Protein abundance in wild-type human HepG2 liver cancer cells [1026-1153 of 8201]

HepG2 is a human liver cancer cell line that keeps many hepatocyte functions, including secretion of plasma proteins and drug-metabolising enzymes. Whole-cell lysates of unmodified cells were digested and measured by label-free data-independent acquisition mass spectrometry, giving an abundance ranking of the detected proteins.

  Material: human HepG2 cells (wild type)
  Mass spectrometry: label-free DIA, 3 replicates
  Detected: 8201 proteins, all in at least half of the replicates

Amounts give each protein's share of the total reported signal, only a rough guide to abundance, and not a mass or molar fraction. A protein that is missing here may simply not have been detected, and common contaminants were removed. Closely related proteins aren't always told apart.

{"Gene": "C4A", "Accession": "P0C0L4", "Protein name": "Complement C4-A", "Abundance (%)": 0.015}
{"Gene": "COX6C", "Accession": "P09669", "Protein name": "Cytochrome c oxidase subunit 6C", "Abundance (%)": 0.015}
{"Gene": "CWC25", "Accession": "Q9NXE8", "Protein name": "Pre-mRNA-splicing factor CWC25 homolog", "Abundance (%)": 0.015}
{"Gene": "EIF3J", "Accession": "O75822", "Protein name": "Eukaryotic translation initiation factor 3 subunit J", "Abundance (%)": 0.015}
{"Gene": "KIF22", "Accession": "Q14807", "Protein name": "Kinesin-like protein KIF22", "Abundance (%)": 0.015}
{"Gene": "MYCBP2", "Accession": "A0A804HIR9", "Protein name": "E3 ubiquitin-protein ligase MYCBP2", "Abundance (%)": 0.015}
{"Gene": "GORASP2", "Accession": "Q9H8Y8", "Protein name": "Golgi reassembly-stacking protein 2", "Abundance (%)": 0.015}
{"Gene": "PRPF19", "Accession": "Q9UMS4", "Protein name": "Pre-mRNA-processing factor 19", "Abundance (%)": 0.015}
{"Gene": "BZW2", "Accession": "Q9Y6E2", "Protein name": "eIF5-mimic protein 1", "Abundance (%)": 0.015}
{"Gene": "TIA1", "Accession": "P31483", "Protein name": "Cytotoxic granule associated RNA binding protein TIA1", "Abundance (%)": 0.015}
{"Gene": "CTSC", "Accession": "P53634", "Protein name": "Dipeptidyl peptidase 1", "Abundance (%)": 0.015}
{"Gene": "TMPO", "Accession": "P42166", "Protein name": "Lamina-associated polypeptide 2, isoform alpha", "Abundance (%)": 0.015}
{"Gene": "ALDH1L1", "Accession": "O75891", "Protein name": "Cytosolic 10-formyltetrahydrofolate dehydrogenase", "Abundance (%)": 0.015}
{"Gene": "IQGAP2", "Accession": "Q13576", "Protein name": "Ras GTPase-activating-like protein IQGAP2", "Abundance (%)": 0.015}
{"Gene": "ERLIN1", "Accession": "O75477", "Protein name": "Erlin-1", "Abundance (%)": 0.015}
{"Gene": "PRKAB2", "Accession": "O43741", "Protein name": "5'-AMP-activated protein kinase subunit beta-2", "Abundance (%)": 0.015}
{"Gene": "ACAA2", "Accession": "P42765", "Protein name": "3-ketoacyl-CoA thiolase, mitochondrial", "Abundance (%)": 0.015}
{"Gene": "KNTC1", "Accession": "P50748", "Protein name": "Kinetochore-associated protein 1", "Abundance (%)": 0.015}
{"Gene": "VPS53", "Accession": "Q5VIR6", "Protein name": "Vacuolar protein sorting-associated protein 53 homolog", "Abundance (%)": 0.015}
{"Gene": "ABHD14A-ACY1", "Accession": "A0A1B0GW23", "Protein name": "Aminoacylase-1", "Abundance (%)": 0.015}
{"Gene": "WARS1", "Accession": "P23381", "Protein name": "Tryptophan--tRNA ligase, cytoplasmic", "Abundance (%)": 0.015}
{"Gene": "TPP1", "Accession": "O14773", "Protein name": "Tripeptidyl-peptidase 1", "Abundance (%)": 0.015}
{"Gene": "IMMT", "Accession": "Q16891", "Protein name": "MICOS complex subunit MIC60", "Abundance (%)": 0.015}
{"Gene": "DCTPP1", "Accession": "Q9H773", "Protein name": "dCTP pyrophosphatase 1", "Abundance (%)": 0.015}
{"Gene": "HNMT", "Accession": "P50135", "Protein name": "Histamine N-methyltransferase", "Abundance (%)": 0.015}
{"Gene": "PDS5B", "Accession": "Q9NTI5", "Protein name": "Sister chromatid cohesion protein PDS5 homolog B", "Abundance (%)": 0.015}
{"Gene": "WASHC5", "Accession": "Q12768", "Protein name": "WASH complex subunit 5", "Abundance (%)": 0.015}
{"Gene": "SPCS3", "Accession": "P61009", "Protein name": "Signal peptidase complex subunit 3", "Abundance (%)": 0.015}
{"Gene": "PSMD13", "Accession": "Q9UNM6", "Protein name": "26S proteasome non-ATPase regulatory subunit 13", "Abundance (%)": 0.015}
{"Gene": "SEC63", "Accession": "Q9UGP8", "Protein name": "Translocation protein SEC63 homolog", "Abundance (%)": 0.015}
{"Gene": "MPST", "Accession": "P25325", "Protein name": "3-mercaptopyruvate sulfurtransferase", "Abundance (%)": 0.015}
{"Gene": "PDCD6", "Accession": "O75340", "Protein name": "Programmed cell death protein 6", "Abundance (%)": 0.015}
{"Gene": "ATP6V1G1", "Accession": "O75348", "Protein name": "V-type proton ATPase subunit G 1", "Abundance (%)": 0.015}
{"Gene": "DHX8", "Accession": "Q14562", "Protein name": "ATP-dependent RNA helicase DHX8", "Abundance (%)": 0.015}
{"Gene": "ATP5MK", "Accession": "Q96IX5", "Protein name": "ATP synthase F(0) complex subunit k, mitochondrial", "Abundance (%)": 0.015}
{"Gene": "PPM1G", "Accession": "O15355", "Protein name": "Protein phosphatase 1G", "Abundance (%)": 0.015}
{"Gene": "ADSL", "Accession": "P30566", "Protein name": "Adenylosuccinate lyase", "Abundance (%)": 0.015}
{"Gene": "COG2", "Accession": "Q14746", "Protein name": "Conserved oligomeric Golgi complex subunit 2", "Abundance (%)": 0.015}
{"Gene": "VPS25", "Accession": "Q9BRG1", "Protein name": "Vacuolar protein-sorting-associated protein 25", "Abundance (%)": 0.015}
{"Gene": "SGSH", "Accession": "P51688", "Protein name": "N-sulphoglucosamine sulphohydrolase", "Abundance (%)": 0.015}
{"Gene": "CDV3", "Accession": "Q9UKY7", "Protein name": "Protein CDV3 homolog", "Abundance (%)": 0.015}
{"Gene": "SNRNP200", "Accession": "O75643", "Protein name": "U5 small nuclear ribonucleoprotein 200 kDa helicase", "Abundance (%)": 0.015}
{"Gene": "EIF2A", "Accession": "Q9BY44", "Protein name": "Eukaryotic translation initiation factor 2A", "Abundance (%)": 0.015}
{"Gene": "DHRS7", "Accession": "Q9Y394", "Protein name": "Dehydrogenase/reductase SDR family member 7", "Abundance (%)": 0.015}
{"Gene": "CAP2", "Accession": "P40123", "Protein name": "Adenylyl cyclase-associated protein 2", "Abundance (%)": 0.015}
{"Gene": "UMPS", "Accession": "P11172", "Protein name": "Uridine 5'-monophosphate synthase", "Abundance (%)": 0.015}
{"Gene": "HDAC1", "Accession": "Q13547", "Protein name": "Histone deacetylase 1", "Abundance (%)": 0.014}
{"Gene": "NUDT5", "Accession": "Q9UKK9", "Protein name": "ADP-sugar pyrophosphatase", "Abundance (%)": 0.014}
{"Gene": "PUF60", "Accession": "E9PQ56", "Protein name": "Poly(U)-binding-splicing factor PUF60", "Abundance (%)": 0.014}
{"Gene": "MRE11", "Accession": "P49959", "Protein name": "Double-strand break repair protein MRE11", "Abundance (%)": 0.014}
{"Gene": "NDUFAF3", "Accession": "Q9BU61", "Protein name": "NADH dehydrogenase [ubiquinone] 1 alpha subcomplex assembly factor 3", "Abundance (%)": 0.014}
{"Gene": "CKAP4", "Accession": "Q07065", "Protein name": "Cytoskeleton-associated protein 4", "Abundance (%)": 0.014}
{"Gene": "LONP1", "Accession": "K7EKE6", "Protein name": "Lon protease homolog, mitochondrial", "Abundance (%)": 0.014}
{"Gene": "EIF5B", "Accession": "O60841", "Protein name": "Eukaryotic translation initiation factor 5B", "Abundance (%)": 0.014}
{"Gene": "GSS", "Accession": "P48637", "Protein name": "Glutathione synthetase", "Abundance (%)": 0.014}
{"Gene": "XPOT", "Accession": "O43592", "Protein name": "Exportin-T", "Abundance (%)": 0.014}
{"Gene": "PPM1H", "Accession": "Q9ULR3", "Protein name": "Protein phosphatase 1H", "Abundance (%)": 0.014}
{"Gene": "CYC1", "Accession": "P08574", "Protein name": "Cytochrome c1, heme protein, mitochondrial", "Abundance (%)": 0.014}
{"Gene": "ARHGEF1", "Accession": "A0A8V8TMH9", "Protein name": "Rho guanine nucleotide exchange factor 1", "Abundance (%)": 0.014}
{"Gene": "VPS26A", "Accession": "O75436", "Protein name": "Vacuolar protein sorting-associated protein 26A", "Abundance (%)": 0.014}
{"Gene": "TUBB2A", "Accession": "Q13885", "Protein name": "Tubulin beta-2A chain", "Abundance (%)": 0.014}
{"Gene": "EPPK1", "Accession": "P58107", "Protein name": "Epiplakin", "Abundance (%)": 0.014}
{"Gene": "EIF3I", "Accession": "Q13347", "Protein name": "Eukaryotic translation initiation factor 3 subunit I", "Abundance (%)": 0.014}
{"Gene": "RNH1", "Accession": "P13489", "Protein name": "Ribonuclease inhibitor", "Abundance (%)": 0.014}
{"Gene": "DNAJC13", "Accession": "O75165", "Protein name": "DnaJ homolog subfamily C member 13", "Abundance (%)": 0.014}
{"Gene": "P4HA1", "Accession": "P13674", "Protein name": "Prolyl 4-hydroxylase subunit alpha-1", "Abundance (%)": 0.014}
{"Gene": "FAH", "Accession": "P16930", "Protein name": "Fumarylacetoacetase", "Abundance (%)": 0.014}
{"Gene": "GTF2F2", "Accession": "P13984", "Protein name": "General transcription factor IIF subunit 2", "Abundance (%)": 0.014}
{"Gene": "SAFB", "Accession": "Q15424", "Protein name": "Scaffold attachment factor B1", "Abundance (%)": 0.014}
{"Gene": "MVD", "Accession": "P53602", "Protein name": "Diphosphomevalonate decarboxylase", "Abundance (%)": 0.014}
{"Gene": "MAGOH/MAGOHB", "Accession": "P61326", "Protein name": "Protein mago nashi homolog", "Abundance (%)": 0.014}
{"Gene": "CNN2", "Accession": "Q99439", "Protein name": "Calponin-2", "Abundance (%)": 0.014}
{"Gene": "STK26", "Accession": "Q9P289", "Protein name": "Serine/threonine-protein kinase 26", "Abundance (%)": 0.014}
{"Gene": "NBAS", "Accession": "A2RRP1", "Protein name": "NBAS subunit of NRZ tethering complex", "Abundance (%)": 0.014}
{"Gene": "ATP5ME", "Accession": "P56385", "Protein name": "ATP synthase F(0) complex subunit e, mitochondrial", "Abundance (%)": 0.014}
{"Gene": "ADK", "Accession": "P55263", "Protein name": "Adenosine kinase", "Abundance (%)": 0.014}
{"Gene": "ASGR2", "Accession": "P07307", "Protein name": "Asialoglycoprotein receptor 2", "Abundance (%)": 0.014}
{"Gene": "SLC25A4", "Accession": "P12235", "Protein name": "ADP/ATP translocase 1", "Abundance (%)": 0.014}
{"Gene": "LARS1", "Accession": "Q9P2J5", "Protein name": "Leucine--tRNA ligase, cytoplasmic", "Abundance (%)": 0.014}
{"Gene": "SPCS2", "Accession": "Q15005", "Protein name": "Signal peptidase complex subunit 2", "Abundance (%)": 0.014}
{"Gene": "SAFB2", "Accession": "Q14151", "Protein name": "Scaffold attachment factor B2", "Abundance (%)": 0.014}
{"Gene": "HPD", "Accession": "P32754", "Protein name": "4-hydroxyphenylpyruvate dioxygenase", "Abundance (%)": 0.014}
{"Gene": "TBC1D24", "Accession": "Q9ULP9", "Protein name": "TBC1 domain family member 24", "Abundance (%)": 0.014}
{"Gene": "ATP6V1A", "Accession": "P38606", "Protein name": "V-type proton ATPase catalytic subunit A", "Abundance (%)": 0.014}
{"Gene": "IDI1", "Accession": "Q13907", "Protein name": "Isopentenyl-diphosphate Delta-isomerase 1", "Abundance (%)": 0.014}
{"Gene": "RAB2A", "Accession": "P61019", "Protein name": "Ras-related protein Rab-2A", "Abundance (%)": 0.014}
{"Gene": "STAU1", "Accession": "O95793", "Protein name": "Double-stranded RNA-binding protein Staufen homolog 1", "Abundance (%)": 0.014}
{"Gene": "SCD", "Accession": "O00767", "Protein name": "Stearoyl-CoA desaturase", "Abundance (%)": 0.014}
{"Gene": "NDUFS3", "Accession": "O75489", "Protein name": "NADH dehydrogenase [ubiquinone] iron-sulfur protein 3, mitochondrial", "Abundance (%)": 0.014}
{"Gene": "ALDH3A2", "Accession": "P51648", "Protein name": "Aldehyde dehydrogenase family 3 member A2", "Abundance (%)": 0.014}
{"Gene": "ERP44", "Accession": "Q9BS26", "Protein name": "Endoplasmic reticulum resident protein 44", "Abundance (%)": 0.014}
{"Gene": "NAE1", "Accession": "Q13564", "Protein name": "NEDD8-activating enzyme E1 regulatory subunit", "Abundance (%)": 0.014}
{"Gene": "BLMH", "Accession": "Q13867", "Protein name": "Bleomycin hydrolase", "Abundance (%)": 0.014}
{"Gene": "FAM83G", "Accession": "A6ND36", "Protein name": "Protein FAM83G", "Abundance (%)": 0.014}
{"Gene": "BCS1L", "Accession": "Q9Y276", "Protein name": "Mitochondrial chaperone BCS1", "Abundance (%)": 0.014}
{"Gene": "COMT", "Accession": "P21964", "Protein name": "Catechol O-methyltransferase", "Abundance (%)": 0.014}
{"Gene": "MTPN", "Accession": "P58546", "Protein name": "Myotrophin", "Abundance (%)": 0.014}
{"Gene": "DDX6", "Accession": "P26196", "Protein name": "Probable ATP-dependent RNA helicase DDX6", "Abundance (%)": 0.014}
{"Gene": "PSMD6", "Accession": "Q15008", "Protein name": "26S proteasome non-ATPase regulatory subunit 6", "Abundance (%)": 0.014}
{"Gene": "MRPL19", "Accession": "P49406", "Protein name": "Large ribosomal subunit protein bL19m", "Abundance (%)": 0.014}
{"Gene": "TMT1A", "Accession": "Q9H8H3", "Protein name": "Thiol S-methyltransferase TMT1A", "Abundance (%)": 0.014}
{"Gene": "HSD17B11", "Accession": "Q8NBQ5", "Protein name": "Estradiol 17-beta-dehydrogenase 11", "Abundance (%)": 0.014}
{"Gene": "BCL2L1", "Accession": "Q07817", "Protein name": "Bcl-2-like protein 1", "Abundance (%)": 0.014}
{"Gene": "ACOX1", "Accession": "Q15067", "Protein name": "Peroxisomal acyl-coenzyme A oxidase 1", "Abundance (%)": 0.014}
{"Gene": "GCLC", "Accession": "P48506", "Protein name": "Glutamate--cysteine ligase catalytic subunit", "Abundance (%)": 0.014}
{"Gene": "B4GALT4", "Accession": "O60513", "Protein name": "Beta-1,4-galactosyltransferase 4", "Abundance (%)": 0.014}
{"Gene": "DTYMK", "Accession": "P23919", "Protein name": "Thymidylate kinase", "Abundance (%)": 0.014}
{"Gene": "IDH3B", "Accession": "O43837", "Protein name": "Isocitrate dehydrogenase [NAD] subunit beta, mitochondrial", "Abundance (%)": 0.014}
{"Gene": "CHERP", "Accession": "Q8IWX8", "Protein name": "Calcium homeostasis endoplasmic reticulum protein", "Abundance (%)": 0.014}
{"Gene": "KIFBP", "Accession": "Q96EK5", "Protein name": "KIF-binding protein", "Abundance (%)": 0.014}
{"Gene": "PIGT", "Accession": "Q969N2", "Protein name": "GPI-anchor transamidase component PIGT", "Abundance (%)": 0.014}
{"Gene": "ERLIN2", "Accession": "O94905", "Protein name": "Erlin-2", "Abundance (%)": 0.014}
{"Gene": "PEPD", "Accession": "P12955", "Protein name": "Xaa-Pro dipeptidase", "Abundance (%)": 0.014}
{"Gene": "NDUFA6", "Accession": "P56556", "Protein name": "NADH dehydrogenase [ubiquinone] 1 alpha subcomplex subunit 6", "Abundance (%)": 0.014}
{"Gene": "MAP4K4", "Accession": "G5E948", "Protein name": "non-specific serine/threonine protein kinase", "Abundance (%)": 0.014}
{"Gene": "PRPS2", "Accession": "P11908", "Protein name": "Ribose-phosphate pyrophosphokinase 2", "Abundance (%)": 0.014}
{"Gene": "SURF6", "Accession": "O75683", "Protein name": "Surfeit locus protein 6", "Abundance (%)": 0.014}
{"Gene": "GLTP", "Accession": "Q9NZD2", "Protein name": "Glycolipid transfer protein", "Abundance (%)": 0.014}
{"Gene": "EEF1E1", "Accession": "O43324", "Protein name": "Eukaryotic translation elongation factor 1 epsilon-1", "Abundance (%)": 0.014}
{"Gene": "VASP", "Accession": "P50552", "Protein name": "Vasodilator-stimulated phosphoprotein", "Abundance (%)": 0.014}
{"Gene": "DECR1", "Accession": "Q16698", "Protein name": "2,4-dienoyl-CoA reductase [(3E)-enoyl-CoA-producing], mitochondrial", "Abundance (%)": 0.014}
{"Gene": "ACIN1", "Accession": "E7EQT4", "Protein name": "Apoptotic chromatin condensation inducer in the nucleus", "Abundance (%)": 0.014}
{"Gene": "UTP20", "Accession": "O75691", "Protein name": "Small subunit processome component 20 homolog", "Abundance (%)": 0.014}
{"Gene": "NUP210", "Accession": "Q8TEM1", "Protein name": "Nuclear pore membrane glycoprotein 210", "Abundance (%)": 0.014}
{"Gene": "ALDOC", "Accession": "P09972", "Protein name": "Fructose-bisphosphate aldolase C", "Abundance (%)": 0.014}
{"Gene": "DYNC1LI2", "Accession": "O43237", "Protein name": "Cytoplasmic dynein 1 light intermediate chain 2", "Abundance (%)": 0.014}
{"Gene": "SUN2", "Accession": "Q9UH99", "Protein name": "SUN domain-containing protein 2", "Abundance (%)": 0.013}
{"Gene": "ASS1", "Accession": "P00966", "Protein name": "Argininosuccinate synthase", "Abundance (%)": 0.013}